## Srebf2 Sterol regulatory element-binding protein 2 in Rattus norvegicus

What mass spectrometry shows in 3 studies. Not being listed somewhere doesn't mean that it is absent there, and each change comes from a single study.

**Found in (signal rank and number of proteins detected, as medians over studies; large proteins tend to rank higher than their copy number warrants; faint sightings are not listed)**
INS-1E cells	#5100 of 10000 (1 study)

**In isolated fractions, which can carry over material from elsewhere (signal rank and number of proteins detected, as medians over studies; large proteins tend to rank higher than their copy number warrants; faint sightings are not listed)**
L6 myoblasts, membranes	#1100 of 6200 (1 study)

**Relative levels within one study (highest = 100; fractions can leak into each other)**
fractions of INS-1E cells: membranes 100, nucleus 71, whole 38

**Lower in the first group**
rat INS-1E insulinoma cells; thapsigargin 200 nM (4 h) vs untreated: 4.4x (n=2)
rat INS-1E insulinoma cells; thapsigargin 200 nM (16 h) vs untreated: 4.9x (n=2)
rat INS-1E insulinoma cells; thapsigargin 200 nM (24 h) vs untreated: 4.1x (n=2)
membrane-enriched fraction of rat L6 myoblast cell line differentiated into myotubes; 7-day myotubes vs undifferentiated myoblasts: 1.6x (n=3)

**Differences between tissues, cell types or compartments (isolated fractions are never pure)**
Rattus norvegicus INS-1E cells; membrane fraction vs total lysate: 2.2x higher (n=3)
Rattus norvegicus INS-1E cells; nucleus vs total lysate: 1.7x higher (n=3)